SAUSA300_1458 Glyoxalase family protein in Staphylococcus aureus

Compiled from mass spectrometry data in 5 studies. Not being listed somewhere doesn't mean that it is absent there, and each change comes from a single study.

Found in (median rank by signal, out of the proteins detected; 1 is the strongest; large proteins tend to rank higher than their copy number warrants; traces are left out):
  cultured cells  no. 840 of 1700 (4 studies, 440 to 1000)

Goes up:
  500 µM 2,2-dipyridyl (6 h) vs untreated, in Staphylococcus aureus USA300 LAC wild-type cells grown in TSB: 1.7-fold (n=3)
  16 h vs 3 h of growth, in secreted proteins from Staphylococcus aureus USA300 LAC cultures grown in TSB: 2-fold (n=4)
  cefazolin (16 µg/mL) vs untreated, in Staphylococcus aureus USA300 JE2 cultures in BHI broth: 1.9-fold (n=3)